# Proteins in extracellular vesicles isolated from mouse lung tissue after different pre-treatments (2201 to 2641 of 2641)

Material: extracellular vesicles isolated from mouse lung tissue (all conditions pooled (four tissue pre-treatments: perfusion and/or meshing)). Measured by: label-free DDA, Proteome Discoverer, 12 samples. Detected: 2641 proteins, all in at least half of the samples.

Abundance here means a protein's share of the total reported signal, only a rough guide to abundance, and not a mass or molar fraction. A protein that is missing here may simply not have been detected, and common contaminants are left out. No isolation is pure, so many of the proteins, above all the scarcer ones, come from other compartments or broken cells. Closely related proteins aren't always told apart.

2201. Adsl, Adenylosuccinate lyase  5.2 ppm
2202. Gstm5, Glutathione S-transferase Mu 5  5.1 ppm
2203. Adrb1, Beta-1 adrenergic receptor  5.1 ppm
2204. Slc25a1, Tricarboxylate transport protein, mitochondrial  5.1 ppm
2205. Adcy2, Adenylate cyclase type 2  5.1 ppm
2206. Igtp, Immunity-related GTPase family M protein 3  5.1 ppm
2207. Gmfb, Glia maturation factor beta  5.1 ppm
2208. Septin10, Septin-10  5 ppm
2209. Srsf4, Serine/arginine-rich splicing factor 4  5 ppm
2210. Brcc3, Lys-63-specific deubiquitinase BRCC36  5 ppm
2211. Folh1, Glutamate carboxypeptidase 2  5 ppm
2212. Cd40, Tumor necrosis factor receptor superfamily member 5  5 ppm
2213. Mtap, S-methyl-5'-thioadenosine phosphorylase  5 ppm
2214. Adam15, Disintegrin and metalloproteinase domain-containing protein 15  5 ppm
2215. Scn3b, Sodium channel regulatory subunit beta-3  5 ppm
2216. Cdc37, Hsp90 co-chaperone Cdc37  4.9 ppm
2217. Gstk1, Glutathione S-transferase kappa 1  4.9 ppm
2218. Jam2, Junctional adhesion molecule B  4.9 ppm
2219. Iglc3, Ig lambda-3 chain C region  4.9 ppm
2220. Pdxk, Pyridoxal kinase  4.9 ppm
2221. Csnk1g1, Casein kinase I isoform gamma-1  4.9 ppm
2222. Atp6v1h, V-type proton ATPase subunit H  4.9 ppm
2223. Sdf4, 45 kDa calcium-binding protein  4.9 ppm
2224. Rbbp7, Histone-binding protein RBBP7  4.9 ppm
2225. Ank1, Ankyrin-1  4.9 ppm
2226. Tmem47, Transmembrane protein 47  4.9 ppm
2227. Plin3, Perilipin-3  4.8 ppm
2228. Prkd3, Serine/threonine-protein kinase D3  4.8 ppm
2229. Clstn1, Calsyntenin-1  4.8 ppm
2230. Suco, SUN domain-containing ossification factor  4.8 ppm
2231. Sh3glb1, Endophilin-B1  4.8 ppm
2232. Ipo9, Importin-9  4.8 ppm
2233. Lrrc32, Transforming growth factor beta activator LRRC32  4.8 ppm
2234. Fcgr2, Low affinity immunoglobulin gamma Fc region receptor II  4.8 ppm
2235. Csgalnact1, Chondroitin sulfate N-acetylgalactosaminyltransferase 1  4.8 ppm
2236. Spns1, Protein spinster homolog 1  4.8 ppm
2237. Crp, C-reactive protein  4.8 ppm
2238. Gna12, Guanine nucleotide-binding protein subunit alpha-12  4.7 ppm
2239. Gsr, Glutathione reductase, mitochondrial  4.7 ppm
2240. Cyrib, CYFIP-related Rac1 interactor B  4.7 ppm
2241. Nit1, Deaminated glutathione amidase  4.7 ppm
2242. Ptma, Prothymosin alpha  4.7 ppm
2243. Pgm3, Phosphoacetylglucosamine mutase  4.7 ppm
2244. Nectin2, Nectin-2  4.7 ppm
2245. Pip5k1a, Phosphatidylinositol 4-phosphate 5-kinase type-1 alpha  4.6 ppm
2246. Fis1, Mitochondrial fission 1 protein  4.6 ppm
2247. P01843, Ig lambda-1 chain C region  4.6 ppm
2248. Mthfd1, C-1-tetrahydrofolate synthase, cytoplasmic  4.6 ppm
2249. Mertk, Tyrosine-protein kinase Mer  4.6 ppm
2250. Cops5, COP9 signalosome complex subunit 5  4.6 ppm
2251. Snx19, Sorting nexin-19  4.6 ppm
2252. Mprip, Myosin phosphatase Rho-interacting protein  4.6 ppm
2253. Ptn, Pleiotrophin  4.6 ppm
2254. Htra1, Serine protease HTRA1  4.6 ppm
2255. Cope, Coatomer subunit epsilon  4.5 ppm
2256. Atp6v0a4, V-type proton ATPase 116 kDa subunit a 4  4.5 ppm
2257. Inhca, Inhibitor of carbonic anhydrase  4.5 ppm
2258. Memo1, Protein MEMO1  4.5 ppm
2259. Lnpk, Endoplasmic reticulum junction formation protein lunapark  4.5 ppm
2260. Pkhd1l1, Fibrocystin-L  4.5 ppm
2261. Rhot1, Mitochondrial Rho GTPase 1  4.5 ppm
2262. Myo1g, Unconventional myosin-Ig  4.5 ppm
2263. Apoa4, Apolipoprotein A-IV  4.5 ppm
2264. Elmod2, ELMO domain-containing protein 2  4.5 ppm
2265. Cul5, Cullin-5  4.4 ppm
2266. Emilin1, EMILIN-1  4.4 ppm
2267. Sepsecs, O-phosphoseryl-tRNA(Sec) selenium transferase  4.4 ppm
2268. Trim16, Tripartite motif-containing protein 16  4.4 ppm
2269. Sec23a, Protein transport protein Sec23A  4.4 ppm
2270. Dnaja4, DnaJ homolog subfamily A member 4  4.4 ppm
2271. Gngt2, Guanine nucleotide-binding protein G(I)/G(S)/G(O) subunit gamma-T2  4.4 ppm
2272. Gstt3, Glutathione S-transferase theta-3  4.3 ppm
2273. Ogn, Mimecan  4.3 ppm
2274. Cfb, Complement factor B  4.3 ppm
2275. Cul1, Cullin-1  4.3 ppm
2276. Ptk2, Focal adhesion kinase 1  4.3 ppm
2277. Gpr89, Golgi pH regulator  4.3 ppm
2278. Slc22a3, Solute carrier family 22 member 3  4.3 ppm
2279. Ctbp1, C-terminal-binding protein 1  4.2 ppm
2280. Ppp1r7, Protein phosphatase 1 regulatory subunit 7  4.2 ppm
2281. Cops2, COP9 signalosome complex subunit 2  4.2 ppm
2282. Acaa2, 3-ketoacyl-CoA thiolase, mitochondrial  4.2 ppm
2283. Oat, Ornithine aminotransferase, mitochondrial  4.1 ppm
2284. P03987, Ig gamma-3 chain C region  4.1 ppm
2285. Scarf1, Scavenger receptor class F member 1  4.1 ppm
2286. Cnpy3, Protein canopy homolog 3  4.1 ppm
2287. Nol3, Nucleolar protein 3  4.1 ppm
2288. Brox, BRO1 domain-containing protein BROX  4.1 ppm
2289. Plbd2, Putative phospholipase B-like 2  4.1 ppm
2290. Renbp, N-acylglucosamine 2-epimerase  4.1 ppm
2291. Kif5a, Kinesin heavy chain isoform 5A  4.1 ppm
2292. Glb1, Beta-galactosidase  4 ppm
2293. Traf7, E3 ubiquitin-protein ligase TRAF7  4 ppm
2294. Tcn2, Transcobalamin-2  4 ppm
2295. Slc43a1, Large neutral amino acids transporter small subunit 3  4 ppm
2296. Appl1, DCC-interacting protein 13-alpha  4 ppm
2297. Minpp1, Multiple inositol polyphosphate phosphatase 1  4 ppm
2298. Cd14, Monocyte differentiation antigen CD14  4 ppm
2299. Slc16a3, Monocarboxylate transporter 4  4 ppm
2300. Glt8d2, Glycosyltransferase 8 domain-containing protein 2  4 ppm
2301. Tgfb2, Transforming growth factor beta-2 proprotein  4 ppm
2302. Aak1, AP2-associated protein kinase 1  4 ppm
2303. Gps1, COP9 signalosome complex subunit 1  4 ppm
2304. Gsdmd, Gasdermin-D  4 ppm
2305. Clip1, CAP-Gly domain-containing linker protein 1  4 ppm
2306. Sephs1, Selenide, water dikinase 1  3.9 ppm
2307. Hspa9, Stress-70 protein, mitochondrial  3.9 ppm
2308. Ndufab1, Acyl carrier protein, mitochondrial  3.9 ppm
2309. Itih1, Inter-alpha-trypsin inhibitor heavy chain H1  3.9 ppm
2310. Exoc4, Exocyst complex component 4  3.9 ppm
2311. C8g, Complement component C8 gamma chain  3.9 ppm
2312. Vps4a, Vacuolar protein sorting-associated protein 4A  3.9 ppm
2313. Retreg3, Reticulophagy regulator 3  3.9 ppm
2314. Radil, Ras-associating and dilute domain-containing protein  3.9 ppm
2315. Alox15, Polyunsaturated fatty acid lipoxygenase ALOX15  3.9 ppm
2316. Tm7sf3, Transmembrane 7 superfamily member 3  3.8 ppm
2317. Atp2c1, Calcium-transporting ATPase type 2C member 1  3.8 ppm
2318. Gabarapl1, Gamma-aminobutyric acid receptor-associated protein-like 1  3.8 ppm
2319. Slpi, Antileukoproteinase  3.8 ppm
2320. Ptpra, Receptor-type tyrosine-protein phosphatase alpha  3.7 ppm
2321. Arhgdib, Rho GDP-dissociation inhibitor 2  3.7 ppm
2322. Mcoln1, Mucolipin-1  3.7 ppm
2323. Ephb4, Ephrin type-B receptor 4  3.7 ppm
2324. Arl15, ADP-ribosylation factor-like protein 15  3.7 ppm
2325. Scarf2, Scavenger receptor class F member 2  3.6 ppm
2326. Blvrb, Flavin reductase (NADPH)  3.6 ppm
2327. Ube2z, Ubiquitin-conjugating enzyme E2 Z  3.6 ppm
2328. Trappc1, Trafficking protein particle complex subunit 1  3.6 ppm
2329. Fcn1, Ficolin-1  3.6 ppm
2330. Fblim1, Filamin-binding LIM protein 1  3.6 ppm
2331. Cyp4f3, Cytochrome P450 4F3  3.6 ppm
2332. Tpbg, Trophoblast glycoprotein  3.6 ppm
2333. Nectin1, Nectin-1  3.6 ppm
2334. Snrpb, Small nuclear ribonucleoprotein-associated protein B  3.6 ppm
2335. Gbp2, Guanylate-binding protein 2  3.5 ppm
2336. Pafah1b1, Platelet-activating factor acetylhydrolase IB subunit beta  3.5 ppm
2337. Itpa, Inosine triphosphate pyrophosphatase  3.5 ppm
2338. Eppk1, Epiplakin  3.5 ppm
2339. Pepd, Xaa-Pro dipeptidase  3.5 ppm
2340. Mpeg1, Macrophage-expressed gene 1 protein  3.5 ppm
2341. Mvb12b, Multivesicular body subunit 12B  3.5 ppm
2342. Plcb1, 1-phosphatidylinositol 4,5-bisphosphate phosphodiesterase beta-1  3.5 ppm
2343. Top1, DNA topoisomerase 1  3.5 ppm
2344. Metap2, Methionine aminopeptidase 2  3.4 ppm
2345. Pkn1, Serine/threonine-protein kinase N1  3.4 ppm
2346. Prkaa1, 5'-AMP-activated protein kinase catalytic subunit alpha-1  3.4 ppm
2347. H2az2, Histone H2A.V  3.4 ppm
2348. Cd84, SLAM family member 5  3.4 ppm
2349. Vps36, Vacuolar protein-sorting-associated protein 36  3.4 ppm
2350. Gpat3, Glycerol-3-phosphate acyltransferase 3  3.4 ppm
2351. Itgb2l, Integrin beta-2-like protein  3.4 ppm
2352. Rps12, Small ribosomal subunit protein eS12  3.4 ppm
2353. Kctd8, BTB/POZ domain-containing protein KCTD8  3.4 ppm
2354. Eml1, Echinoderm microtubule-associated protein-like 1  3.4 ppm
2355. Iqsec1, IQ motif and SEC7 domain-containing protein 1  3.4 ppm
2356. Kank2, KN motif and ankyrin repeat domain-containing protein 2  3.4 ppm
2357. Ppp2r2a, Serine/threonine-protein phosphatase 2A 55 kDa regulatory subunit B alpha isoform  3.4 ppm
2358. Palm, Paralemmin-1  3.3 ppm
2359. Snd1, Staphylococcal nuclease domain-containing protein 1  3.3 ppm
2360. Nck1, SH2/SH3 adapter protein Nck1  3.3 ppm
2361. Mapkapk2, MAP kinase-activated protein kinase 2  3.3 ppm
2362. Bpgm, Bisphosphoglycerate mutase  3.3 ppm
2363. Stx2, Syntaxin-2  3.3 ppm
2364. Slc16a10, Monocarboxylate transporter 10  3.3 ppm
2365. Prkg1, cGMP-dependent protein kinase 1  3.2 ppm
2366. Aldh1a2, Retinal dehydrogenase 2  3.2 ppm
2367. Shank3, SH3 and multiple ankyrin repeat domains protein 3  3.2 ppm
2368. Flrt3, Leucine-rich repeat transmembrane protein FLRT3  3.2 ppm
2369. Bcr, Breakpoint cluster region protein  3.2 ppm
2370. Ston1, Stonin-1  3.2 ppm
2371. Plpp2, Phospholipid phosphatase 2  3.2 ppm
2372. Erbb3, Receptor tyrosine-protein kinase erbB-3  3.2 ppm
2373. Cdk9, Cyclin-dependent kinase 9  3.2 ppm
2374. Fibp, Acidic fibroblast growth factor intracellular-binding protein  3.1 ppm
2375. Eif1ax, Eukaryotic translation initiation factor 1A, X-chromosomal  3.1 ppm
2376. Neu3, Sialidase-3  3.1 ppm
2377. Pik3ca, Phosphatidylinositol 4,5-bisphosphate 3-kinase catalytic subunit alpha isoform  3.1 ppm
2378. Gbe1, 1,4-alpha-glucan-branching enzyme  3.1 ppm
2379. Mpp1, 55 kDa erythrocyte membrane protein  3.1 ppm
2380. Itch, E3 ubiquitin-protein ligase Itchy  3.1 ppm
2381. Tpst1, Protein-tyrosine sulfotransferase 1  3.1 ppm
2382. Dlg3, Disks large homolog 3  3.1 ppm
2383. Llgl1, Lethal(2) giant larvae protein homolog 1  3.1 ppm
2384. Prpsap1, Phosphoribosyl pyrophosphate synthase-associated protein 1  3 ppm
2385. S100a8, Protein S100-A8  3 ppm
2386. Ttc17, Tetratricopeptide repeat protein 17  3 ppm
2387. Txnl1, Thioredoxin-like protein 1  3 ppm
2388. Clcn4, H(+)/Cl(-) exchange transporter 4  3 ppm
2389. Cd37, Leukocyte antigen CD37  3 ppm
2390. Fnta, Protein farnesyltransferase/geranylgeranyltransferase type-1 subunit alpha  3 ppm
2391. Slc7a5, Large neutral amino acids transporter small subunit 1  3 ppm
2392. Arhgap45, Rho GTPase-activating protein 45  2.9 ppm
2393. Rac3, Ras-related C3 botulinum toxin substrate 3  2.9 ppm
2394. Ccny, Cyclin-Y  2.9 ppm
2395. S1pr3, Sphingosine 1-phosphate receptor 3  2.9 ppm
2396. Gpd1l, Glycerol-3-phosphate dehydrogenase 1-like protein  2.9 ppm
2397. Diaph2, Protein diaphanous homolog 2  2.9 ppm
2398. Lgmn, Legumain  2.9 ppm
2399. Vps45, Vacuolar protein sorting-associated protein 45  2.9 ppm
2400. Sec23b, Protein transport protein Sec23B  2.9 ppm
2401. Ceacam2, Cell adhesion molecule CEACAM2  2.9 ppm
2402. Ppp1r12a, Protein phosphatase 1 regulatory subunit 12A  2.9 ppm
2403. Manba, Beta-mannosidase  2.9 ppm
2404. Lrp5, Low-density lipoprotein receptor-related protein 5  2.9 ppm
2405. Cbl, E3 ubiquitin-protein ligase CBL  2.9 ppm
2406. Psmc6, 26S proteasome regulatory subunit 10B  2.9 ppm
2407. Dhodh, Dihydroorotate dehydrogenase (quinone), mitochondrial  2.9 ppm
2408. Paics, Bifunctional phosphoribosylaminoimidazole carboxylase/phosphoribosylaminoimidazole succinocarboxamide synthetase  2.8 ppm
2409. Derl1, Derlin-1  2.8 ppm
2410. Nhlrc2, NHL repeat-containing protein 2  2.8 ppm
2411. Psmd11, 26S proteasome non-ATPase regulatory subunit 11  2.8 ppm
2412. Ddx5, Probable ATP-dependent RNA helicase DDX5  2.8 ppm
2413. G6pdx, Glucose-6-phosphate 1-dehydrogenase X  2.8 ppm
2414. Eif5b, Eukaryotic translation initiation factor 5B  2.8 ppm
2415. Slc23a2, Solute carrier family 23 member 2  2.8 ppm
2416. Actr10, Actin-related protein 10  2.8 ppm
2417. Tmem38a, Trimeric intracellular cation channel type A  2.8 ppm
2418. Mtor, Serine/threonine-protein kinase mTOR  2.7 ppm
2419. Il10rb, Interleukin-10 receptor subunit beta  2.7 ppm
2420. Phactr4, Phosphatase and actin regulator 4  2.7 ppm
2421. Ago2, Protein argonaute-2  2.7 ppm
2422. Aox1, Aldehyde oxidase 1  2.7 ppm
2423. Nhlrc3, NHL repeat-containing protein 3  2.7 ppm
2424. Slc27a3, Long-chain fatty acid transport protein 3  2.7 ppm
2425. Trappc5, Trafficking protein particle complex subunit 5  2.7 ppm
2426. Magohb, Protein mago nashi homolog 2  2.7 ppm
2427. Atp13a3, Polyamine-transporting ATPase 13A3  2.6 ppm
2428. Arhgef7, Rho guanine nucleotide exchange factor 7  2.6 ppm
2429. Sqstm1, Sequestosome-1  2.6 ppm
2430. Itih2, Inter-alpha-trypsin inhibitor heavy chain H2  2.6 ppm
2431. Tmem106a, Transmembrane protein 106A  2.6 ppm
2432. Snrpd3, Small nuclear ribonucleoprotein Sm D3  2.6 ppm
2433. Wars1, Tryptophan--tRNA ligase, cytoplasmic  2.6 ppm
2434. Lypla2, Acyl-protein thioesterase 2  2.6 ppm
2435. Csnk1g2, Casein kinase I isoform gamma-2  2.6 ppm
2436. Scamp1, Secretory carrier-associated membrane protein 1  2.6 ppm
2437. Atp11b, Phospholipid-transporting ATPase IF  2.6 ppm
2438. Pi4k2b, Phosphatidylinositol 4-kinase type 2-beta  2.5 ppm
2439. Atp1b2, Sodium/potassium-transporting ATPase subunit beta-2  2.5 ppm
2440. Twf2, Twinfilin-2  2.5 ppm
2441. Agmo, Alkylglycerol monooxygenase  2.5 ppm
2442. Slc38a5, Sodium-coupled neutral amino acid transporter 5  2.5 ppm
2443. Furin, Furin  2.5 ppm
2444. Ola1, Obg-like ATPase 1  2.5 ppm
2445. Ranbp9, Ran-binding protein 9  2.5 ppm
2446. Dennd3, DENN domain-containing protein 3  2.5 ppm
2447. Hgs, Hepatocyte growth factor-regulated tyrosine kinase substrate  2.4 ppm
2448. Adgrl2, Adhesion G protein-coupled receptor L2  2.4 ppm
2449. Osbpl6, Oxysterol-binding protein-related protein 6  2.4 ppm
2450. Abca7, ATP-binding cassette sub-family A member 7  2.4 ppm
2451. Ednrb, Endothelin receptor type B  2.4 ppm
2452. St7, Suppressor of tumorigenicity 7 protein  2.4 ppm
2453. Tmem59, Transmembrane protein 59  2.4 ppm
2454. Psmd12, 26S proteasome non-ATPase regulatory subunit 12  2.4 ppm
2455. Wdr13, WD repeat-containing protein 13  2.4 ppm
2456. Gp9, Platelet glycoprotein IX  2.4 ppm
2457. Tek, Angiopoietin-1 receptor  2.4 ppm
2458. Psmc5, 26S proteasome regulatory subunit 8  2.4 ppm
2459. Prcp, Lysosomal Pro-X carboxypeptidase  2.4 ppm
2460. Aifm1, Apoptosis-inducing factor 1, mitochondrial  2.4 ppm
2461. Serpind1, Heparin cofactor 2  2.4 ppm
2462. Ubtd1, Ubiquitin domain-containing protein 1  2.4 ppm
2463. Dcakd, Dephospho-CoA kinase domain-containing protein  2.4 ppm
2464. Gpld1, Phosphatidylinositol-glycan-specific phospholipase D  2.3 ppm
2465. Entpd4, Ectonucleoside triphosphate diphosphohydrolase 4  2.3 ppm
2466. Hbb-b2, Hemoglobin subunit beta-2  2.3 ppm
2467. Iars1, Isoleucine--tRNA ligase, cytoplasmic  2.3 ppm
2468. Obp1a, Odorant-binding protein 1a  2.3 ppm
2469. Ralbp1, RalA-binding protein 1  2.3 ppm
2470. Megf8, Multiple epidermal growth factor-like domains protein 8  2.3 ppm
2471. Rptor, Regulatory-associated protein of mTOR  2.3 ppm
2472. C1qtnf2, Complement C1q tumor necrosis factor-related protein 2  2.3 ppm
2473. Srsf1, Serine/arginine-rich splicing factor 1  2.3 ppm
2474. Lamtor3, Ragulator complex protein LAMTOR3  2.3 ppm
2475. Carm1, Histone-arginine methyltransferase CARM1  2.3 ppm
2476. Galnt12, Polypeptide N-acetylgalactosaminyltransferase 12  2.3 ppm
2477. Edem2, ER degradation-enhancing alpha-mannosidase-like protein 2  2.3 ppm
2478. Afg3l2, Mitochondrial inner membrane m-AAA protease component AFG3L2  2.3 ppm
2479. Ahcyl1, S-adenosylhomocysteine hydrolase-like protein 1  2.3 ppm
2480. Galns, N-acetylgalactosamine-6-sulfatase  2.3 ppm
2481. Cfl2, Cofilin-2  2.3 ppm
2482. Igkv5-48, Immunoglobulin kappa variable 5-48  2.2 ppm
2483. Mybbp1a, Myb-binding protein 1A  2.2 ppm
2484. Strip2, Striatin-interacting proteins 2  2.2 ppm
2485. Slc7a1, High affinity cationic amino acid transporter 1  2.2 ppm
2486. A1bg, Alpha-1B-glycoprotein  2.2 ppm
2487. Ces3a, Carboxylesterase 3A  2.2 ppm
2488. Sqle, Squalene monooxygenase  2.2 ppm
2489. Slc27a2, Long-chain fatty acid transport protein 2  2.2 ppm
2490. Ptp4a2, Protein tyrosine phosphatase type IVA 2  2.2 ppm
2491. Birc6, Dual E2 ubiquitin-conjugating enzyme/E3 ubiquitin-protein ligase BIRC6  2.2 ppm
2492. Bin1, Myc box-dependent-interacting protein 1  2.2 ppm
2493. Xpr1, Solute carrier family 53 member 1  2.2 ppm
2494. Ago1, Protein argonaute-1  2.2 ppm
2495. Daam2, Disheveled-associated activator of morphogenesis 2  2.1 ppm
2496. Ankrd13a, Ankyrin repeat domain-containing protein 13A  2.1 ppm
2497. Rpl28, Large ribosomal subunit protein eL28  2 ppm
2498. Mat2a, S-adenosylmethionine synthase isoform type-2  2 ppm
2499. Trim3, Tripartite motif-containing protein 3  2 ppm
2500. Napepld, N-acyl-phosphatidylethanolamine-hydrolyzing phospholipase D  2 ppm
2501. Rasgrp2, RAS guanyl-releasing protein 2  2 ppm
2502. Eif6, Eukaryotic translation initiation factor 6  2 ppm
2503. Snx5, Sorting nexin-5  2 ppm
2504. Gna14, Guanine nucleotide-binding protein subunit alpha-14  2 ppm
2505. Aimp1, Aminoacyl tRNA synthase complex-interacting multifunctional protein 1  2 ppm
2506. Pak2, Serine/threonine-protein kinase PAK 2  2 ppm
2507. Bub3, Mitotic checkpoint protein BUB3  2 ppm
2508. Epb42, Protein 4.2  2 ppm
2509. Mup2, Major urinary protein 2  2 ppm
2510. Itgb7, Integrin beta-7  1.9 ppm
2511. Ampd3, AMP deaminase 3  1.9 ppm
2512. Psme4, Proteasome activator complex subunit 4  1.9 ppm
2513. Adrb3, Beta-3 adrenergic receptor  1.9 ppm
2514. Tp53bp2, Apoptosis-stimulating of p53 protein 2  1.9 ppm
2515. Eif3f, Eukaryotic translation initiation factor 3 subunit F  1.9 ppm
2516. Epha2, Ephrin type-A receptor 2  1.9 ppm
2517. Mon2, Protein MON2 homolog  1.9 ppm
2518. Cyp4a12b, Cytochrome P450 4A12B  1.9 ppm
2519. Iglc2, Ig lambda-2 chain C region  1.9 ppm
2520. Dync1li2, Cytoplasmic dynein 1 light intermediate chain 2  1.9 ppm
2521. Acot8, Acyl-coenzyme A thioesterase 8  1.8 ppm
2522. Igf1, Insulin-like growth factor 1  1.8 ppm
2523. Arhgap27, Rho GTPase-activating protein 27  1.8 ppm
2524. Dpt, Dermatopontin  1.8 ppm
2525. Cd1d1, Antigen-presenting glycoprotein CD1d1  1.8 ppm
2526. Acot7, Cytosolic acyl coenzyme A thioester hydrolase  1.8 ppm
2527. Spr, Sepiapterin reductase  1.8 ppm
2528. P01676, Ig kappa chain V-VI region XRPC 24  1.8 ppm
2529. Ttll12, Tubulin--tyrosine ligase-like protein 12  1.7 ppm
2530. Ero1b, ERO1-like protein beta  1.7 ppm
2531. Slamf1, Signaling lymphocytic activation molecule  1.7 ppm
2532. Degs1, Sphingolipid delta(4)-desaturase DES1  1.7 ppm
2533. Stambp, STAM-binding protein  1.7 ppm
2534. Xpnpep1, Xaa-Pro aminopeptidase 1  1.7 ppm
2535. Anapc2, Anaphase-promoting complex subunit 2  1.7 ppm
2536. Smpd1, Sphingomyelin phosphodiesterase  1.7 ppm
2537. Cops4, COP9 signalosome complex subunit 4  1.7 ppm
2538. Fbln2, Fibulin-2  1.7 ppm
2539. Sptb, Spectrin beta chain, erythrocytic  1.6 ppm
2540. Met, Hepatocyte growth factor receptor  1.6 ppm
2541. Exoc3, Exocyst complex component 3  1.6 ppm
2542. Gabarapl2, Gamma-aminobutyric acid receptor-associated protein-like 2  1.6 ppm
2543. Eif2s1, Eukaryotic translation initiation factor 2 subunit 1  1.6 ppm
2544. Sema3b, Semaphorin-3B  1.6 ppm
2545. Bzw1, eIF5-mimic protein 2  1.6 ppm
2546. Dsp, Desmoplakin  1.6 ppm
2547. Aars1, Alanine--tRNA ligase, cytoplasmic  1.6 ppm
2548. Serpinf2, Alpha-2-antiplasmin  1.6 ppm
2549. Hspa12a, Heat shock 70 kDa protein 12A  1.6 ppm
2550. Qars1, Glutamine--tRNA ligase  1.6 ppm
2551. Thbs3, Thrombospondin-3  1.5 ppm
2552. Dnajb2, DnaJ homolog subfamily B member 2  1.5 ppm
2553. P01638, Ig kappa chain V-V region L6  1.5 ppm
2554. Smoc1, SPARC-related modular calcium-binding protein 1  1.5 ppm
2555. Pycr3, Pyrroline-5-carboxylate reductase 3  1.5 ppm
2556. Amph, Amphiphysin  1.5 ppm
2557. Hspa4l, Heat shock 70 kDa protein 4L  1.5 ppm
2558. F12, Coagulation factor XII  1.5 ppm
2559. Bltp2, Bridge-like lipid transfer protein family member 2  1.5 ppm
2560. St7l, Suppressor of tumorigenicity 7 protein-like  1.5 ppm
2561. Ppp5c, Serine/threonine-protein phosphatase 5  1.5 ppm
2562. Pfkp, ATP-dependent 6-phosphofructokinase, platelet type  1.5 ppm
2563. Tbl2, Transducin beta-like protein 2  1.4 ppm
2564. P04940, Ig kappa chain V-VI region NQ2-17.4.1  1.4 ppm
2565. Mup1, Major urinary protein 1  1.4 ppm
2566. Dpysl5, Dihydropyrimidinase-related protein 5  1.4 ppm
2567. Ric8a, Chaperone Ric-8A  1.4 ppm
2568. Hnrnpu, Heterogeneous nuclear ribonucleoprotein U  1.4 ppm
2569. Art3, Ecto-ADP-ribosyltransferase 3  1.4 ppm
2570. Dcxr, L-xylulose reductase  1.3 ppm
2571. Hebp1, Heme-binding protein 1  1.3 ppm
2572. Chmp2b, Charged multivesicular body protein 2b  1.3 ppm
2573. P3h3, Prolyl 3-hydroxylase 3  1.3 ppm
2574. P01803, Ig heavy chain V region AMPC1  1.3 ppm
2575. Sqor, Sulfide:quinone oxidoreductase, mitochondrial  1.3 ppm
2576. Syncrip, Heterogeneous nuclear ribonucleoprotein Q  1.3 ppm
2577. Abcc5, ATP-binding cassette sub-family C member 5  1.3 ppm
2578. Plxnd1, Plexin-D1  1.2 ppm
2579. Ech1, Delta(3,5)-Delta(2,4)-dienoyl-CoA isomerase, mitochondrial  1.2 ppm
2580. Hmgb2, High mobility group protein B2  1.2 ppm
2581. Fn3krp, Ketosamine-3-kinase  1.2 ppm
2582. Eif3h, Eukaryotic translation initiation factor 3 subunit H  1.2 ppm
2583. Snf8, Vacuolar-sorting protein SNF8  1.2 ppm
2584. Rtcb, RNA-splicing ligase RtcB homolog  1.2 ppm
2585. Gask1b, Golgi-associated kinase 1B  1.2 ppm
2586. Trappc11, Trafficking protein particle complex subunit 11  1.2 ppm
2587. Cfi, Complement factor I  1.1 ppm
2588. Sdk2, Protein sidekick-2  1.1 ppm
2589. Plxna2, Plexin-A2  1.1 ppm
2590. Eif3j2, Eukaryotic translation initiation factor 3 subunit J-B  1.1 ppm
2591. Rapgef3, Rap guanine nucleotide exchange factor 3  1.1 ppm
2592. Isoc1, Isochorismatase domain-containing protein 1  1.1 ppm
2593. Csk, Tyrosine-protein kinase CSK  1 ppm
2594. Sfn, 14-3-3 protein sigma  1 ppm
2595. Myo18a, Unconventional myosin-XVIIIa  1 ppm
2596. Crlf1, Cytokine receptor-like factor 1  0.99 ppm
2597. Mpl, Thrombopoietin receptor  0.99 ppm
2598. Skap2, Src kinase-associated phosphoprotein 2  0.93 ppm
2599. Gapvd1, GTPase-activating protein and VPS9 domain-containing protein 1  0.93 ppm
2600. Tmprss2, Transmembrane protease serine 2  0.92 ppm
2601. Kpna3, Importin subunit alpha-4  0.9 ppm
2602. Lactb, Serine beta-lactamase-like protein LACTB, mitochondrial  0.9 ppm
2603. Rela, Transcription factor p65  0.9 ppm
2604. Cdk5, Cyclin-dependent kinase 5  0.87 ppm
2605. Ap3d1, AP-3 complex subunit delta-1  0.82 ppm
2606. Sema3f, Semaphorin-3F  0.8 ppm
2607. Tlr9, Toll-like receptor 9  0.8 ppm
2608. Abcc4, ATP-binding cassette sub-family C member 4  0.74 ppm
2609. Apbb1ip, Amyloid beta A4 precursor protein-binding family B member 1-interacting protein  0.72 ppm
2610. FRRS1, Ferric-chelate reductase 1  0.71 ppm
2611. Clasp2, CLIP-associating protein 2  0.68 ppm
2612. Dst, Dystonin  0.68 ppm
2613. Rab4a, Ras-related protein Rab-4A  0.68 ppm
2614. Ighv1-61, Ig heavy chain V region 3  0.67 ppm
2615. Ptprd, Receptor-type tyrosine-protein phosphatase delta  0.65 ppm
2616. Plpbp, Pyridoxal phosphate homeostasis protein  0.63 ppm
2617. Tax1bp1, Tax1-binding protein 1 homolog  0.63 ppm
2618. Mettl26, Methyltransferase-like 26  0.6 ppm
2619. Ryr1, Ryanodine receptor 1  0.6 ppm
2620. Mindy1, Ubiquitin carboxyl-terminal hydrolase MINDY-1  0.56 ppm
2621. Rps23, Small ribosomal subunit protein uS12  0.56 ppm
2622. Gmpr, GMP reductase 1  0.56 ppm
2623. Epha3, Ephrin type-A receptor 3  0.53 ppm
2624. Aip, AH receptor-interacting protein  0.48 ppm
2625. Vamp7, Vesicle-associated membrane protein 7  0.47 ppm
2626. Sphk1, Sphingosine kinase 1  0.45 ppm
2627. Flt1, Vascular endothelial growth factor receptor 1  0.45 ppm
2628. Clca3a1, Calcium-activated chloride channel regulator 3A-1  0.44 ppm
2629. Capn7, Calpain-7  0.38 ppm
2630. Bpifb9a, Vomeromodulin  0.35 ppm
2631. Arhgef5, Rho guanine nucleotide exchange factor 5  0.34 ppm
2632. Ranbp10, Ran-binding protein 10  0.33 ppm
2633. Tes, Testin  0.32 ppm
2634. Tnc, Tenascin  0.28 ppm
2635. Stx16, Syntaxin-16  0.27 ppm
2636. Thg1l, Probable tRNA(His) guanylyltransferase  0.27 ppm
2637. Tesc, Calcineurin B homologous protein 3  0.19 ppm
2638. Nbeal2, Neurobeachin-like protein 2  0.18 ppm
2639. P01748, Ig heavy chain V region 23  0.14 ppm
2640. Ighv1-84, Immunoglobulin heavy variable 1-84  0.11 ppm
2641. Ahsp, Alpha-hemoglobin-stabilizing protein  0.043 ppm